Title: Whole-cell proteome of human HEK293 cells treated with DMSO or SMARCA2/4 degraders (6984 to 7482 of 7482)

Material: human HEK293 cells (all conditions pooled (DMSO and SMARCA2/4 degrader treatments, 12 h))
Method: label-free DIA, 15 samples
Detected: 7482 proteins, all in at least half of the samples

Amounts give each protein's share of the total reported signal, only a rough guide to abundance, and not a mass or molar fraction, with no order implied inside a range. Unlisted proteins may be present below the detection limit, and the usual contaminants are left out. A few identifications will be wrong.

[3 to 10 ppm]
gene name	name
ABCG2	Broad substrate specificity ATP-binding cassette transporter ABCG2
ACAD10	Acyl-CoA dehydrogenase family member 10
ACE	Angiotensin-converting enzyme
ACVR1B	Activin receptor type-1B
ADAM22	Disintegrin and metalloproteinase domain-containing protein 22
ADGRL3	Adhesion G protein-coupled receptor L3
ALAD	Delta-aminolevulinic acid dehydratase
ALKBH3	Alpha-ketoglutarate-dependent dioxygenase alkB homolog 3
AMBRA1	Activating molecule in BECN1-regulated autophagy protein 1
AMDHD2	N-acetylglucosamine-6-phosphate deacetylase
AMOTL1	Angiomotin-like protein 1
ANKRD54	Ankyrin repeat domain-containing protein 54
AP4E1	AP-4 complex subunit epsilon-1
ARHGAP19	Rho GTPase-activating protein 19
ARHGEF26	Rho guanine nucleotide exchange factor 26
ARL5B	ADP-ribosylation factor-like protein 5B
ARL6	ADP-ribosylation factor-like protein 6
ARMH3	Armadillo-like helical domain-containing protein 3
ARNT	Aryl hydrocarbon receptor nuclear translocator
ASAP1	Arf-GAP with SH3 domain, ANK repeat and PH domain-containing protein 1
ASF1B	Histone chaperone ASF1B
ATXN3	Ataxin-3
BACH1	Transcription regulator protein BACH1
BBC3	Bcl-2-binding component 3, isoforms 1/2
BBS2	BBSome complex member BBS2
BDP1	Transcription factor TFIIIB component B'' homolog
BNIP2	BCL2/adenovirus E1B 19 kDa protein-interacting protein 2
C9orf72	Guanine nucleotide exchange factor C9orf72
CACNA2D2	Voltage-dependent calcium channel subunit alpha-2/delta-2
CCDC91	Coiled-coil domain-containing protein 91
CCNL1	Cyclin-L1
CCNL2	Cyclin-L2
CDK19	Cyclin-dependent kinase 19
CEBPB	CCAAT/enhancer-binding protein beta
CENPO	Centromere protein O
CEP170B	Centrosomal protein of 170 kDa protein B
CEP72	Centrosomal protein of 72 kDa
CEP85L	Centrosomal protein of 85 kDa-like
CERK	Ceramide kinase
CFAP410	Cilia- and flagella-associated protein 410
CGNL1	Cingulin-like protein 1
CHD6	Chromodomain-helicase-DNA-binding protein 6
CHTF8	Chromosome transmission fidelity protein 8 homolog
CKS2	Cyclin-dependent kinases regulatory subunit 2
CNTROB	Centrobin
COL4A4	Collagen alpha-4(IV) chain
COL6A2	Collagen alpha-2(VI) chain
CTDSPL	CTD small phosphatase-like protein
CYB5R4	Cytochrome b5 reductase 4
DDX11	ATP-dependent DNA helicase DDX11
DEPDC1	DEP domain-containing protein 1A
DIAPH2	Protein diaphanous homolog 2
DMTN	Dematin
DNA2	DNA replication ATP-dependent helicase/nuclease DNA2
DPF1	Zinc finger protein neuro-d4
E2F6	Transcription factor E2F6
EDEM2	ER degradation-enhancing alpha-mannosidase-like protein 2
EEF1AKMT4/EEF1AKMT4-ECE2	EEF1A lysine methyltransferase 4
EGFL7	Epidermal growth factor-like protein 7
ELP5	Elongator complex protein 5
ENOSF1	Mitochondrial enolase superfamily member 1
EOLA1/EOLA2	Protein EOLA1
EPHX2	Bifunctional epoxide hydrolase 2
ETV6	Transcription factor ETV6
EZH1	Histone-lysine N-methyltransferase EZH1
FAM117B	Protein FAM117B
FAM118B	Protein FAM118B
FAM168A	Protein FAM168A
FASTK	Fas-activated serine/threonine kinase
FBXL19	F-box/LRR-repeat protein 19
FBXW9	F-box/WD repeat-containing protein 9
FKBPL	FK506-binding protein-like
FMN2	Formin-2
FREM2	FRAS1-related extracellular matrix protein 2
FRMD5	FERM domain-containing protein 5
FRMD6	FERM domain-containing protein 6
FRMD8	FERM domain-containing protein 8
GJA4	Gap junction alpha-4 protein
GLI3	Transcriptional activator GLI3
GRB10	Growth factor receptor-bound protein 10
GRIP1	Glutamate receptor-interacting protein 1
GZF1	GDNF-inducible zinc finger protein 1
HACE1	E3 ubiquitin-protein ligase HACE1
HOMEZ	Homeobox and leucine zipper protein Homez
HOXC9	Homeobox protein Hox-C9
HSF2	Heat shock factor protein 2
HTRA1	Serine protease HTRA1
ICA1	Islet cell autoantigen 1
IFT172	Intraflagellar transport protein 172 homolog
ING1	Inhibitor of growth protein 1
ING2	Inhibitor of growth protein 2
IRF6	Interferon regulatory factor 6
ITGB1BP1	Integrin beta-1-binding protein 1
ITPKC	Inositol-trisphosphate 3-kinase C
KBTBD11	Kelch repeat and BTB domain-containing protein 11
KCNK2	Potassium channel subfamily K member 2
KCTD2	BTB/POZ domain-containing protein KCTD2
KIAA0930	Uncharacterized protein KIAA0930
KIAA1217	Sickle tail protein homolog
KIF18A	Kinesin-like protein KIF18A
KMT5A	N-lysine methyltransferase KMT5A
KNL1	Outer kinetochore KNL1 complex subunit KNL1
LCOR	Ligand-dependent corepressor
LDLRAP1	Low density lipoprotein receptor adapter protein 1
LMF1	Lipase maturation factor 1
LSM11	U7 snRNA-associated Sm-like protein LSm11
LYRM1	LYR motif-containing protein 1
MAFF	Transcription factor MafF
MAN2C1	Alpha-mannosidase 2C1
MARCHF7	E3 ubiquitin-protein ligase MARCHF7
MCC	Colorectal mutant cancer protein
MCM9	DNA helicase MCM9
MDK	Midkine
MEA1	Male-enhanced antigen 1
MEF2D	Myocyte-specific enhancer factor 2D
MEIOC	Meiosis-specific coiled-coil domain-containing protein MEIOC
METTL5	rRNA N(6)-adenosine-methyltransferase METTL5
METTL8	tRNA N(3)-cytidine methyltransferase METTL8, mitochondrial
MIB2	E3 ubiquitin-protein ligase MIB2
MLLT10	Protein AF-10
MLLT6	Protein AF-17
MMACHC	Cyanocobalamin reductase / alkylcobalamin dealkylase
MORC4	MORC family CW-type zinc finger protein 4
MTBP	Mdm2-binding protein
MTMR12	Myotubularin-related protein 12
MUS81	Structure-specific endonuclease subunit MUS81
MVB12B	Multivesicular body subunit 12B
MYO7A	Unconventional myosin-VIIa
MYO9A	Unconventional myosin-IXa
NAA38	N-alpha-acetyltransferase 38, NatC auxiliary subunit
NABP1	SOSS complex subunit B2
NDST2	Bifunctional heparan sulfate N-deacetylase/N-sulfotransferase 2
NHEJ1	Non-homologous end-joining factor 1
NLGN2	Neuroligin-2
NR2C2AP	Nuclear receptor 2C2-associated protein
NSUN6	tRNA (cytosine(72)-C(5))-methyltransferase NSUN6
ODF2	Outer dense fiber protein 2
PALM3	Paralemmin-3
PANK3	Pantothenate kinase 3
PCDH9	Protocadherin-9
PCGF5	Polycomb group RING finger protein 5
PEX2	Peroxisome biogenesis factor 2
PHF20	PHD finger protein 20
PHLDA3	Pleckstrin homology-like domain family A member 3
PJA1	E3 ubiquitin-protein ligase Praja-1
PLCB1	1-phosphatidylinositol 4,5-bisphosphate phosphodiesterase beta-1
PLD2	Phospholipase D2
PLEK2	Pleckstrin-2
PLPP1	Phospholipid phosphatase 1
PLVAP	Plasmalemma vesicle-associated protein
PLXNB1	Plexin-B1
PMAIP1	Phorbol-12-myristate-13-acetate-induced protein 1
PMS1	PMS1 protein homolog 1
PNPLA4	Patatin-like phospholipase domain-containing protein 4
POLR2M	DNA-directed RNA polymerase II subunit GRINL1A
POT1	Protection of telomeres protein 1
PPP1R12B	Protein phosphatase 1 regulatory subunit 12B
PPP1R13B	Apoptosis-stimulating of p53 protein 1
PPP1R3F	Protein phosphatase 1 regulatory subunit 3F
PRKD1	Serine/threonine-protein kinase D1
PROSER1	Proline and serine-rich protein 1
PROSER3	Proline and serine-rich protein 3
PRR14	Proline-rich protein 14
PTER	N-acetyltaurine hydrolase
PTOV1	Prostate tumor-overexpressed gene 1 protein
PTPN12	Tyrosine-protein phosphatase non-receptor type 12
PTPN6	Tyrosine-protein phosphatase non-receptor type 6
PTRH1	Peptidyl-tRNA hydrolase
PTTG1	Securin
PWWP3A	PWWP domain-containing DNA repair factor 3A
QSER1	Glutamine and serine-rich protein 1
RAB9B	Ras-related protein Rab-9B
RALGAPA2	Ral GTPase-activating protein subunit alpha-2
RBM20	RNA-binding protein 20
RERE	Arginine-glutamic acid dipeptide repeats protein
RETREG1	Reticulophagy regulator 1
RFNG	Beta-1,3-N-acetylglucosaminyltransferase radical fringe
RINL	Ras and Rab interactor-like protein
RNF121	E3 ubiquitin ligase RNF121
RNF123	E3 ubiquitin-protein ligase RNF123
RNF187	E3 ubiquitin-protein ligase RNF187
RPP25	Ribonuclease P protein subunit p25
RPS6KA5	Ribosomal protein S6 kinase alpha-5
RRN3	RNA polymerase I-specific transcription initiation factor RRN3
RUFY3	Protein RUFY3
RXRA	Retinoic acid receptor RXR-alpha
SALL2	Sal-like protein 2
SALL3	Sal-like protein 3
SAPCD2	Suppressor APC domain-containing protein 2
SECISBP2	Selenocysteine insertion sequence-binding protein 2
SEMA3C	Semaphorin-3C
SFMBT1	Scm-like with four MBT domains protein 1
SHB	SH2 domain-containing adapter protein B
SIMC1	SUMO-interacting motif-containing protein 1
SIRT7	NAD-dependent protein deacetylase sirtuin-7
SKA1	SKA complex subunit 1
SKI	Ski oncogene
SKP2	S-phase kinase-associated protein 2
SLC1A1	Excitatory amino acid transporter 3
SLC25A39	Mitochondrial glutathione transporter SLC25A39
SLC29A3	Equilibrative nucleoside transporter 3
SLC35D2	Nucleotide sugar transporter SLC35D2
SLC35E2B	Solute carrier family 35 member E2B
SLC36A1	Proton-coupled amino acid transporter 1
SLC9A8	Sodium/hydrogen exchanger 8
SMAD1	Mothers against decapentaplegic homolog 1
SMURF2	E3 ubiquitin-protein ligase SMURF2
SNCA	Alpha-synuclein
SNX8	Sorting nexin-8
SOWAHC	Ankyrin repeat domain-containing protein SOWAHC
SPATA2L	Spermatogenesis-associated protein 2-like protein
STK10	Serine/threonine-protein kinase 10
STK38L	Serine/threonine-protein kinase 38-like
SUGCT	Succinyl-CoA:glutarate CoA-transferase
SUPT3H	Transcription initiation protein SPT3 homolog
SYNPO	Synaptopodin
SYP	Synaptophysin
TAF1A	TATA box-binding protein-associated factor RNA polymerase I subunit A
TBC1D22A	TBC1 domain family member 22A
TBC1D22B	TBC1 domain family member 22B
TBC1D7	TBC1 domain family member 7
TCEAL1	Transcription elongation factor A protein-like 1
TCF12	Transcription factor 12
TFPI2	Tissue factor pathway inhibitor 2
TGFBI	Transforming growth factor-beta-induced protein ig-h3
THAP4	Peroxynitrite isomerase THAP4
THTPA	Thiamine-triphosphatase
TLK1	Serine/threonine-protein kinase tousled-like 1
TMEM175	Endosomal/lysosomal proton channel TMEM175
TMEM50A	Transmembrane protein 50A
TMTC2	Protein O-mannosyl-transferase TMTC2
TNIP1	TNFAIP3-interacting protein 1
TRANK1	TPR and ankyrin repeat-containing protein 1
TRAPPC2/TRAPPC2B	Trafficking protein particle complex subunit 2
TSC1	Hamartin
TSKU	Tsukushi
UNC5C	Netrin receptor UNC5C
UPRT	Uracil phosphoribosyltransferase homolog
VPS37A	Vacuolar protein sorting-associated protein 37A
VPS54	Vacuolar protein sorting-associated protein 54
WASF3	Actin-binding protein WASF3
WASHC2C	WASH complex subunit 2C
WDCP	WD repeat and coiled-coil-containing protein
WDR20	WD repeat-containing protein 20
WDR4	tRNA (guanine-N(7)-)-methyltransferase non-catalytic subunit WDR4
XRCC3	DNA repair protein XRCC3
ZBTB24	Zinc finger and BTB domain-containing protein 24
ZBTB44	Zinc finger and BTB domain-containing protein 44
ZEB2	Zinc finger E-box-binding homeobox 2
ZER1	Protein zer-1 homolog
ZIC2	Zinc finger protein ZIC 2
ZNF189	Zinc finger protein 189
ZNF205	Transcriptional repressor RHIT
ZNF277	Zinc finger protein 277
ZNF280B	Zinc finger protein 280B
ZNF330	Zinc finger protein 330
ZNF460	Zinc finger protein 460
ZNF608	Zinc finger protein 608
ZNF767P	Protein ZNF767
ZNF791	Zinc finger protein 791
ZNF865	Zinc finger protein 865
ZNHIT1	Zinc finger HIT domain-containing protein 1
ZSCAN25	Zinc finger and SCAN domain-containing protein 25

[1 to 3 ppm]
symbol	protein name
ABRAXAS1	BRCA1-A complex subunit Abraxas 1
ACSS2	Acetyl-coenzyme A synthetase, cytoplasmic
ADCK1	AarF domain-containing protein kinase 1
ADCK5	Uncharacterized aarF domain-containing protein kinase 5
AGFG2	Arf-GAP domain and FG repeat-containing protein 2
AMPH	Amphiphysin
ANGEL1	Protein angel homolog 1
ANKRD44	Serine/threonine-protein phosphatase 6 regulatory ankyrin repeat subunit B
AP4B1	AP-4 complex subunit beta-1
ARHGAP44	Rho GTPase-activating protein 44
ARHGEF39	Rho guanine nucleotide exchange factor 39
ARMCX2	Armadillo repeat-containing X-linked protein 2
ASDURF	ASNSD1 upstream open reading frame protein
ATXN7L3	Ataxin-7-like protein 3
B4GALNT3	Beta-1,4-N-acetylgalactosaminyltransferase 3
BACE1	Beta-secretase 1
BICC1	Protein bicaudal C homolog 1
BNIP3	BCL2/adenovirus E1B 19 kDa protein-interacting protein 3
BOK	Bcl-2-related ovarian killer protein
C12orf57	Protein C10
C19orf12	Protein C19orf12
C2orf76	UPF0538 protein C2orf76
CBY1	Protein chibby homolog 1
CCDC32	Coiled-coil domain-containing protein 32
CCDC61	Centrosomal protein CCDC61
CDCP1	CUB domain-containing protein 1
CDK17	Cyclin-dependent kinase 17
CECR2	Chromatin remodeling regulator CECR2
CENPI	Centromere protein I
CENPVL1/CENPVL3/CENPVL2	Centromere protein V-like protein 1
CEP104	Centrosomal protein of 104 kDa
CLCN6	H(+)/Cl(-) exchange transporter 6
CLDN3	Claudin-3
CMIP	C-Maf-inducing protein
CNKSR3	Connector enhancer of kinase suppressor of ras 3
CNNM1	Metal transporter CNNM1
CNST	Consortin
COL4A6	Collagen alpha-6(IV) chain
COL7A1	Collagen alpha-1(VII) chain
COLEC12	Collectin-12
CPM	Carboxypeptidase M
CPQ	Carboxypeptidase Q
CRIM1	Cysteine-rich motor neuron 1 protein
CRTC3	CREB-regulated transcription coactivator 3
CRYBG3	Very large A-kinase anchor protein
CYP27C1	Cytochrome P450 27C1
DCAF11	DDB1- and CUL4-associated factor 11
DCAF16	DDB1- and CUL4-associated factor 16
DDHD2	Triacylglycerol hydrolase DDHD2
DENND5B	DENN domain-containing protein 5B
DGCR6L	Protein DGCR6L
DIS3L	DIS3-like exonuclease 1
DLGAP4	Disks large-associated protein 4
DMWD	Dystrophia myotonica WD repeat-containing protein
DYNC2LI1	Cytoplasmic dynein 2 light intermediate chain 1
ENSEMBL:ENSBTAP00000031900	
EPB41L4B	Band 4.1-like protein 4B
EPHA5	Ephrin type-A receptor 5
ERICH1	Glutamate-rich protein 1
ERVMER34-1	Endogenous retroviral envelope protein HEMO
FADS3	Fatty acid desaturase 3
FAM83H	Protein FAM83H
FBXO5	F-box only protein 5
FBXO6	F-box only protein 6
FIG4	Polyphosphoinositide phosphatase
FLT1	Vascular endothelial growth factor receptor 1
FOXO3B	Forkhead box protein O3B
FRS2	Fibroblast growth factor receptor substrate 2
FZD3	Frizzled-3
GABPB1	GA-binding protein subunit beta-1
GJC1	Gap junction gamma-1 protein
GLIPR1	Glioma pathogenesis-related protein 1
GPR50	Melatonin-related receptor
GRID1	Glutamate receptor ionotropic, delta-1
GSDME	Gasdermin-E
GSTCD	Glutathione S-transferase C-terminal domain-containing protein
HACD1	Very-long-chain (3R)-3-hydroxyacyl-CoA dehydratase 1
HEATR5A	HEAT repeat-containing protein 5A
HEG1	Protein HEG homolog 1
HLA-F	HLA class I histocompatibility antigen, alpha chain F
HOOK2	Protein Hook homolog 2
HYI	Putative hydroxypyruvate isomerase
IKBKB	Inhibitor of nuclear factor kappa-B kinase subunit beta
INO80D	INO80 complex subunit D
IQCB1	IQ calmodulin-binding motif-containing protein 1
JUND	Transcription factor JunD
KAT2B	Histone acetyltransferase KAT2B
KATNAL1	Katanin p60 ATPase-containing subunit A-like 1
KBTBD2	Kelch repeat and BTB domain-containing protein 2
KIF13A	Kinesin-like protein KIF13A
KLHL13	Kelch-like protein 13
KLHL22	Kelch-like protein 22
KLHL42	Kelch-like protein 42
KYAT1	Kynurenine--oxoglutarate transaminase 1
LIAT1	Protein LIAT1
LRP12	Low-density lipoprotein receptor-related protein 12
LTBP1	Latent-transforming growth factor beta-binding protein 1
MADD	MAP kinase-activating death domain protein
MAP3K1	Mitogen-activated protein kinase kinase kinase 1
MAP3K6	Mitogen-activated protein kinase kinase kinase 6
MAPK7	Mitogen-activated protein kinase 7
MAPT	Microtubule-associated protein tau
MARCHF8	E3 ubiquitin-protein ligase MARCHF8
MFSD14B	Hippocampus abundant transcript-like protein 1
MID2	Probable E3 ubiquitin-protein ligase MID2
MSL2	E3 ubiquitin-protein ligase MSL2
MTUS1	Microtubule-associated tumor suppressor 1
MYD88	Myeloid differentiation primary response protein MyD88
NAB1	NGFI-A-binding protein 1
NCOA1	Nuclear receptor coactivator 1
NCOA4	Nuclear receptor coactivator 4
NDEL1	Nuclear distribution protein nudE-like 1
NEK2	Serine/threonine-protein kinase Nek2
NEK4	Serine/threonine-protein kinase Nek4
NETO2	Neuropilin and tolloid-like protein 2
NOL4L	Nucleolar protein 4-like
NOTCH3	Neurogenic locus notch homolog protein 3
NSUN3	tRNA (cytosine(34)-C(5))-methyltransferase, mitochondrial
OARD1	ADP-ribose glycohydrolase OARD1
PASK	PAS domain-containing serine/threonine-protein kinase
PCIF1	mRNA (2'-O-methyladenosine-N(6)-)-methyltransferase
PCSK5	Proprotein convertase subtilisin/kexin type 5
PHF21A	PHD finger protein 21A
PHLDB1	Pleckstrin homology-like domain family B member 1
PHLPP2	PH domain leucine-rich repeat-containing protein phosphatase 2
PIAS3	E3 SUMO-protein ligase PIAS3
PIP5K1C	Phosphatidylinositol 4-phosphate 5-kinase type-1 gamma
PITPNM1	Membrane-associated phosphatidylinositol transfer protein 1
PKP1	Plakophilin-1
PLCL2	Inactive phospholipase C-like protein 2
PMM1	Phosphomannomutase 1
POC5	Centrosomal protein POC5
PODXL2	Podocalyxin-like protein 2
POGK	Pogo transposable element with KRAB domain
POLR3H	DNA-directed RNA polymerase III subunit RPC8
POMP	Proteasome maturation protein
PPP1R11	E3 ubiquitin-protein ligase PPP1R11
PRELID3B	PRELI domain containing protein 3B
PRKAB2	5'-AMP-activated protein kinase subunit beta-2
PRKAR1B	cAMP-dependent protein kinase type I-beta regulatory subunit
PRMT7	Protein arginine N-methyltransferase 7
PSMG4	Proteasome assembly chaperone 4
PSRC1	Proline/serine-rich coiled-coil protein 1
PTP4A2	Protein tyrosine phosphatase type IVA 2
PTPN14	Tyrosine-protein phosphatase non-receptor type 14
PTPRM	Receptor-type tyrosine-protein phosphatase mu
PUS10	tRNA pseudouridine synthase Pus10
PUS7L	Pseudouridylate synthase PUS7L
RAB3IP	Rab-3A-interacting protein
RABGAP1L	Rab GTPase-activating protein 1-like
RAD9A	Cell cycle checkpoint control protein RAD9A
RALGPS2	Ras-specific guanine nucleotide-releasing factor RalGPS2
RASEF	Ras and EF-hand domain-containing protein
RASSF2	Ras association domain-containing protein 2
REL	Proto-oncogene c-Rel
REPS2	RalBP1-associated Eps domain-containing protein 2
RIPOR1	Rho family-interacting cell polarization regulator 1
RNF130	E3 ubiquitin-protein ligase RNF130
RNF31	E3 ubiquitin-protein ligase RNF31
RNF34	E3 ubiquitin-protein ligase RNF34
RNF6	E3 ubiquitin-protein ligase RNF6
RPL22L1	Ribosomal protein eL22-like
RPS6KA4	Ribosomal protein S6 kinase alpha-4
RTN4R	Reticulon-4 receptor
RTN4RL2	Reticulon-4 receptor-like 2
SCMH1	Polycomb protein SCMH1
SECISBP2L	Selenocysteine insertion sequence-binding protein 2-like
SEPTIN3	Neuronal-specific septin-3
SETMAR	Histone-lysine N-methyltransferase SETMAR
SHROOM1	Protein Shroom1
SIX2	Homeobox protein SIX2
SIX5	Homeobox protein SIX5
SLBP	Histone RNA hairpin-binding protein
SLC25A23	Mitochondrial adenyl nucleotide antiporter SLC25A23
SLC35F5	Solute carrier family 35 member F5
SLFN5	Schlafen family member 5
SMUG1	Single-strand selective monofunctional uracil DNA glycosylase
SMYD3	Histone-lysine N-methyltransferase SMYD3
SMYD4	Protein-lysine N-methyltransferase SMYD4
SNRNP35	U11/U12 small nuclear ribonucleoprotein 35 kDa protein
ST3GAL4	CMP-N-acetylneuraminate-beta-galactosamide-alpha-2,3-sialyltransferase 4
STK11	Serine/threonine-protein kinase STK11
STK33	Serine/threonine-protein kinase 33
STX11	Syntaxin-11
TAB3	TGF-beta-activated kinase 1 and MAP3K7-binding protein 3
TAF1D	TATA box-binding protein-associated factor RNA polymerase I subunit D
TCF3	Transcription factor E2-alpha
TDRP	Testis development-related protein
TGFB2	Transforming growth factor beta-2 proprotein
THBS4	Thrombospondin-4
TIMM10B	Mitochondrial import inner membrane translocase subunit Tim10 B
TIMP3	Metalloproteinase inhibitor 3
TNRC18	Trinucleotide repeat-containing gene 18 protein
TPPP	Tubulin polymerization-promoting protein
TRIM39	E3 ubiquitin-protein ligase TRIM39
TRIM44	Tripartite motif-containing protein 44
TSPAN10	Tetraspanin-10
TSPYL4	Testis-specific Y-encoded-like protein 4
TUB	Tubby protein homolog
TUBB4A	Tubulin beta-4A chain
TYW5	tRNA wybutosine-synthesizing protein 5
USP31	Ubiquitin carboxyl-terminal hydrolase 31
VAV2	Guanine nucleotide exchange factor VAV2
WDR19	WD repeat-containing protein 19
WDR35	WD repeat-containing protein 35
WWC2	Protein WWC2
ZBED1	E3 SUMO-protein ligase ZBED1
ZBTB4	Zinc finger and BTB domain-containing protein 4
ZBTB7A	Zinc finger and BTB domain-containing protein 7A
ZDHHC12	Palmitoyltransferase ZDHHC12
ZFYVE26	Zinc finger FYVE domain-containing protein 26
ZHX1	Zinc fingers and homeoboxes protein 1
ZNF131	Zinc finger protein 131
ZNF174	Zinc finger protein 174
ZNF185	Zinc finger protein 185
ZNF302	Zinc finger protein 302
ZNF331	Zinc finger protein 331
ZNF536	Zinc finger protein 536
ZNFX1	NFX1-type zinc finger-containing protein 1

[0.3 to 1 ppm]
gene	description
ACVR2A	Activin receptor type-2A
AP5S1	AP-5 complex subunit sigma-1
AREL1	Apoptosis-resistant E3 ubiquitin protein ligase 1
CC2D2A	Coiled-coil and C2 domain-containing protein 2A
CEP112	Centrosomal protein of 112 kDa
FBXL6	F-box/LRR-repeat protein 6
GATA4	Transcription factor GATA-4
NCF1B/NCF1	Putative neutrophil cytosol factor 1B
PDIK1L	Serine/threonine-protein kinase PDIK1L
PLAT	Tissue-type plasminogen activator
RPGR	X-linked retinitis pigmentosa GTPase regulator
SH3RF1	E3 ubiquitin-protein ligase SH3RF1
STRADB	STE20-related kinase adapter protein beta
TBCK	TBC domain-containing protein kinase-like protein
TNRC6C	Trinucleotide repeat-containing gene 6C protein
UMAD1	UBAP1-MVB12-associated (UMA)-domain containing protein 1
ZNF276	Zinc finger protein 276